Polar metabolites in Xenopus tropicalis tail 24 h versus 0 h after amputation (positive-ion HILIC)

Tadpoles at stages 41–43 had the posterior third of the tail removed. Tissue 250 µm anterior to the wound was collected immediately after cutting, or 24 h later together with the new regenerating tissue, and pooled from 25 tails per sample. By one day after amputation a wound epidermis covers the stump and a regeneration bud of proliferating cells begins to form. Polar metabolites were measured by targeted HILIC LC-MS/MS in positive-ion mode.

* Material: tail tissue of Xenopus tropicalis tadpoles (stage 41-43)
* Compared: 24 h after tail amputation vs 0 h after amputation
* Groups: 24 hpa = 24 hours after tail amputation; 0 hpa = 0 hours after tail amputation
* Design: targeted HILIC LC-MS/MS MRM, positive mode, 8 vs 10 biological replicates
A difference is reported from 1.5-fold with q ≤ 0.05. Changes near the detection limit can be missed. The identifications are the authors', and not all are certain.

Of 56 compounds compared, 4 were higher and 2 lower in “24 hpa” than in “0 hpa”.

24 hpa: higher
* 1-Methyladenosine	2.4x, 8/8 agree
* Glycerophosphocholine	2.1x, 8/8 agree
* 5'-Methylthioadenosine	1.9x, 8/8 agree
* Isovalerylcarnitine	1.7x, 8/8 agree

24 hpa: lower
* Tryptophan	2.2x, 8/8 agree
* Phenylalanine	1.6x, 8/8 agree

Tryptophan and phenylalanine fall. 5'-methylthioadenosine, a by-product of polyamine synthesis, rises, as does 1-methyladenosine, a modified nucleoside released by RNA turnover. Because the 24 h sample includes newly grown regenerate, part of the difference reflects changed tissue composition, and uninjured tail tips partly share the pattern.